Title: Macaca fascicularis Actin-related protein 2/3 complex subunit 5 (ARPC5L) [A0A2K5V8A3]

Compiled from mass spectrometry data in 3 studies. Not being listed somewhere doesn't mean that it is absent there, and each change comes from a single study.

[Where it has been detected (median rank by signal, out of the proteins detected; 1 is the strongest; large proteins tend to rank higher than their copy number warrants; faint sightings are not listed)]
• spinal cord [#710 of 5200 (1 study)]
• cerebral cortex [#800 of 5300 (1 study)]
• liver [#880 of 4300 (1 study)]

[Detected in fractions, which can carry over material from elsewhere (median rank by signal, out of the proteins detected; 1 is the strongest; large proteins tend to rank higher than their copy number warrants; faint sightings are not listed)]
• cerebral cortex, synaptosomes [#180 of 7900 (1 study)]